## Rattus norvegicus Grtp1, growth hormone regulated TBC protein 1

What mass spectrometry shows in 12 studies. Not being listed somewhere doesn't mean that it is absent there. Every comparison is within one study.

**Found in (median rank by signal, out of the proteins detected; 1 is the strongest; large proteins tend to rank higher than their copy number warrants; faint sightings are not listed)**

left ventricle — #620 of 5400 (1 study)
right ventricle — #630 of 5300 (1 study)
heart — #440 of 1900 (4 studies, 380 to 1600)
heart left ventricle — #560 of 2800 (3 studies, 320 to 1800)
left atrium — #820 of 5600 (1 study)
right atrium — #900 of 5700 (1 study)
cardiomyocytes — #1000 of 3000 (1 study)
urine — #1100 of 1900 (1 study)
kidney — #4700 of 7600 (2 studies, 3800 to 5500)

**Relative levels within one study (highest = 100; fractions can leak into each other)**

left ventricle 100, right ventricle 95, left atrium 61, right atrium 45

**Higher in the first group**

1 day of differentiation vs undifferentiated myoblasts, in membrane-enriched fraction of rat L6 myoblast cell line differentiated into myotubes: 1.5x (n=3)
3 days of differentiation vs undifferentiated myoblasts, in membrane-enriched fraction of rat L6 myoblast cell line differentiated into myotubes: 2.1x (n=3)
7-day myotubes vs undifferentiated myoblasts, in membrane-enriched fraction of rat L6 myoblast cell line differentiated into myotubes: 2.6x (n=3)

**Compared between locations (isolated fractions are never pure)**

cardiac fibroblasts vs cardiomyocytes, in Rattus norvegicus: 4.1x lower (n=3)
left atrium vs left ventricle, in heart tissue of rats: 1.6x lower (n=3)
right atrium vs right ventricle, in heart tissue of rats: 1.9x lower (n=3)